# Sirt1, NAD-dependent protein deacetylase sirtuin-1, Mus musculus

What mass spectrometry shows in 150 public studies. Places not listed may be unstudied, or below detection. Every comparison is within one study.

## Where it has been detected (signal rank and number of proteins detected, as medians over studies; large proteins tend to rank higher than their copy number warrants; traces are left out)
spermatocytes	no. 1400 of 7000 (1 study)
posterior presomitic mesoderm	no. 1900 of 7400 (1 study)
induced regulatory T cells	no. 1400 of 3800 (1 study)
round spermatids	no. 1900 of 6100 (2 studies, 1500 to 2300)
somites	no. 2100 of 7500 (1 study)
anterior presomitic mesoderm	no. 2200 of 7500 (1 study)
embryo	no. 1900 of 5700 (1 study)
head	no. 2000 of 5800 (1 study)
embryonic stem cells	no. 1900 of 5000 (23 studies, middle half 1700 to 2300)
pluripotent stem cells	no. 2300 of 7000 (1 study)
gastruloids	no. 2000 of 5000 (1 study)
testis	no. 2300 of 6600 (6 studies, 1300 to 4100)
blood myeloid cells	no. 2200 of 6000 (1 study)
spermatogonia	no. 2300 of 5900 (2 studies, 2100 to 2500)
embryo head	no. 2600 of 7400 (1 study)
E0771 cells	no. 2400 of 6000 (1 study)
ovary	no. 2800 of 7900 (1 study)
T-cell blasts	no. 2100 of 4100 (1 study)
CGR8 cells	no. 2700 of 6000 (1 study)
bone marrow inflammatory monocytes	no. 2900 of 6700 (1 study)
blood progenitor cells	no. 3300 of 8300 (1 study)
morula	no. 2400 of 4300 (2 studies, 1800 to 3000)
thymus	no. 3300 of 7800 (3 studies, 1500 to 4900)
N9 microglia	no. 3000 of 6300 (1 study)
late 2-cell embryo	no. 2900 of 5200 (2 studies, 2200 to 3500)
MH22a cells	no. 3200 of 6300 (1 study)
CD4+ T cells	no. 3400 of 7100 (6 studies, 2400 to 4000)
lymph node T cells	no. 3400 of 7000 (1 study)
B cells	no. 3200 of 6000 (3 studies, 1800 to 3800)
NSC-34 cells	no. 3300 of 6300 (1 study)
bone marrow-derived macrophages	no. 3800 of 7800 (3 studies, 2900 to 4200)
blastocyst	no. 2900 of 4400 (3 studies, 2600 to 3100)
spleen	no. 3700 of 7500 (5 studies, 2500 to 5800)
neuroblastoma tumor	no. 3900 of 8200 (2 studies, 2400 to 5500)
lung tumor	no. 2900 of 4400 (1 study)
neural stem cells	no. 3500 of 6200 (2 studies, 2000 to 4900)
bone marrow pro/pre-B cells	no. 2900 of 4200 (1 study)
activated CD4+ T cells	no. 3000 of 4600 (2 studies, 2700 to 3400)
neocortex	no. 3200 of 5100 (1 study)
embryonic fibroblasts	no. 3600 of 6500 (7 studies, 3300 to 6100)
T cells	no. 3700 of 6800 (2 studies, 3100 to 4300)
IMG microglial cells	no. 4000 of 7700 (2 studies, 3200 to 4800)
activated B cells	no. 4000 of 7800 (2 studies, 3900 to 4100)
Th2 cells	no. 3900 of 7200 (2 studies, 3500 to 4300)
mIMCD-3 cells	no. 3200 of 4700 (1 study)
spleen B cells	no. 3600 of 5900 (2 studies, 3500 to 3700)
activated splenocytes	no. 3300 of 5000 (1 study)
MutuDC cells	no. 3900 of 6400 (1 study)
cytotoxic T cells	no. 4000 of 6700 (4 studies, 3500 to 4200)
Ba/F3 cells	no. 3700 of 5700 (1 study)
embryonic cerebral cortex	no. 3600 of 5300 (1 study)
spinal cord macrophages	no. 4500 of 8400 (1 study)
CD8+ T cells	no. 4100 of 6800 (9 studies, middle half 2900 to 4300)
AML cells	no. 3700 of 5600 (1 study)
NIH-3T3 cells	no. 4100 of 6800 (1 study)
primary myoblasts	no. 3900 of 6000 (1 study)
B16-F10 cells	no. 4300 of 7400 (1 study)
LLC cells	no. 3800 of 5500 (1 study)
J774A.1 cells	no. 4000 of 5900 (1 study)
bone marrow	no. 4600 of 7600 (2 studies, 3800 to 5400)
retina	no. 4600 of 7300 (1 study)
BV-2 cells	no. 4200 of 6200 (3 studies, 3500 to 5300)
liver sinusoidal endothelial cells	no. 4300 of 6500 (1 study)
cortical neurons	no. 5000 of 8600 (1 study)
hematopoietic progenitor cells	no. 4400 of 6600 (1 study)
ML-1 cells	no. 4600 of 7000 (1 study)
microglia	no. 5200 of 8500 (2 studies, 4400 to 6000)
liver	no. 5900 of 11000 (1 study)
kidney	no. 5900 of 11000 (1 study)
fibroblasts	no. 5200 of 7900 (1 study)
glomeruli	no. 5800 of 9700 (1 study)
colon epithelial cells	no. 5300 of 7700 (1 study)
hepatoma cells	no. 5900 of 8600 (1 study)
lung	no. 6300 of 9700 (1 study)
brain	no. 6800 of 11000 (1 study)

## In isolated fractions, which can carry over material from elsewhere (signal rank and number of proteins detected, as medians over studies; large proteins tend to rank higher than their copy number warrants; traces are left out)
embryonic stem cells, chromatin	no. 1200 of 5700 (2 studies, 870 to 1600)
embryonic stem cells, nucleus	no. 1200 of 4200 (1 study)
stem cells, chromatin	no. 1300 of 4600 (1 study)

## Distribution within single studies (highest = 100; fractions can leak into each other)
thymus 100, spleen 32
fractions of neural stem cells: cytosol 100, whole 56, nucleus 16

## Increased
mouse E14Tg2a embryonic stem cells; 2iL to serum/LIF for 1 day vs 2iL: 1.5x (n=3)
allograft tumors of mouse melanoma cells grown in C57BL/6 mice; Ndufs4 knockout vs non-targeting control: 1.7x (n=4)
oocyte-like cells (mini-oocytes) induced in culture from mouse embryonic stem cells vs fully grown oocytes collected from ovaries of mice; 4F mini-oocytes (day 21) vs in vivo fully grown oocytes: 1.8x (n=3)
mouse RAW264.7 macrophage cells; heat stress vs control: 2.1x (n=3)
sciatic nerve of 4-week-old male mice; spared nerve injury vs sham surgery, 14 days after: quantified only in male 4w SNI d14 (n=6)

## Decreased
primary B cells from mouse lymph nodes, activated in culture; LPS + IL-4 stimulation vs naive: 1.8x (n=3)
primary B cells from mouse lymph nodes; activated vs naive: 1.5x (n=3)
mouse embryonic fibroblasts and early iPSC colonies during reprogramming with Yamanaka factors; CYLD-deficient vs wild-type, day 3 of reprogramming: 3.6x (n=3)
mouse embryonic fibroblasts and early iPSC colonies during reprogramming with Yamanaka factors; CYLD-deficient vs wild-type, day 4 of reprogramming: 2x (n=3)
immortalized mouse embryonic fibroblasts; Clpp knockout vs control, both with non-targeting siRNA: quantified only in control (n=3)
mouse embryonic stem cells (E14TG2a) differentiated towards epiblast-like cells; 72 h of epiblast-like cell induction vs untreated: 1.8x (n=4)
mouse EPP2 pancreatic cancer cells with doxycycline-induced Cas9; Ctu1 knockout vs control, both with 50 nM rapamycin: 1.6x (n=5)
mouse EPP2 pancreatic cancer cells with doxycycline-induced Cas9; 50 nM rapamycin (40 h) vs DMSO in Ctu1 knockout cells: 1.5x (n=5)
kidney of C57BL/6J mice; 4 weeks vs 1 week of age: 1.6x (n=10)
cultured primary mouse mast cells; IgE and IL-4 vs untreated: 1.6x (n=4)
cultured primary mouse mast cells; IgE, IL-4 and IL-33 vs untreated: 2x (n=4)
back skin of adult mice; imiquimod with vehicle gel vs vehicle gel only: 1.8x (n=6)
spleen of C57BL/6J mice; 4 weeks vs 1 week of age: 1.6x (n=10)
testes of postnatal day 14 mice; Stra8-Cre Rnu11 (U11 snRNA) knockout vs control: 1.6x (n=3)

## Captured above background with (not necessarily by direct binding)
anti-TET1 ChIP-MS pull-downs from mouse embryonic stem cells grown in serum plus LIF; TET1 pull-down from wild-type cells vs Tet1 knockout cells: quantified only in wild type (n=3)
streptavidin pull-downs of TurboID-biotinylated proteins from mouse N2a neuroblastoma cells stably expressing TurboID, labelled with 50 µM biotin for 30 min; BIN1 isoform 1-TurboID vs cytosolic TurboID proximity labeling: 2.1x (n=3)

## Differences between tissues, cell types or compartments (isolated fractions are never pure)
Mus musculus; cTECs vs mTECs: 1.4x lower (n=3)
FACS-sorted cells from mouse embryonic stem cell-derived gastruloids; BFP-positive vs reporter-negative cells: 1.9x higher (n=3)
mouse neural stem cells; nucleus vs cytosol: 6.4x lower (n=4)
Mus musculus T-cell blasts; exosomes vs parental cell lysate: 1.9x higher (n=3)
Mus musculus; thymus vs spleen: 2.7x higher (n=3)

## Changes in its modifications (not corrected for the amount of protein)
S25 phosphorylation (UID125053): Xrcc5 (Ku80) knockout mouse IB10 embryonic stem cells; 1 Gy X-rays vs unirradiated, 0.5 h after irradiation, in Xrcc5 (Ku80) knockout cells: 3x higher (n=4)
S527 phosphorylation (Q923E4): mouse Ba/F3 pro-B cells expressing JAK2; JAK2 V617F vs wild-type JAK2, both untreated: 4.1x higher (n=4)
S527 phosphorylation (Q923E4): mouse embryonic stem cells (E14TG2a) differentiated towards epiblast-like cells; 72 h of epiblast-like cell induction vs untreated: 3x lower (n=4)
S530 phosphorylation (Q923E4): mouse Ba/F3 pro-B cells expressing JAK2; JAK2 V617F vs wild-type JAK2, both untreated: 2.2x higher (n=4)
S530 phosphorylation (Q923E4): mouse Ba/F3 pro-B cells expressing JAK2 V617F; Ybx1 shRNA knockdown vs non-targeting shRNA: 2x higher (n=4)
S531 phosphorylation (Q923E4): mouse Ba/F3 pro-B cells expressing JAK2; JAK2 V617F vs wild-type JAK2, both untreated: 2.7x higher (n=4)
S531 phosphorylation (Q923E4): mouse Ba/F3 pro-B cells expressing JAK2 V617F; Ybx1 shRNA knockdown vs non-targeting shRNA: 2.6x higher (n=4)
S532 phosphorylation (Q923E4): mouse Ba/F3 pro-B cells expressing JAK2; JAK2 V617F vs wild-type JAK2, both untreated: 2.7x higher (n=4)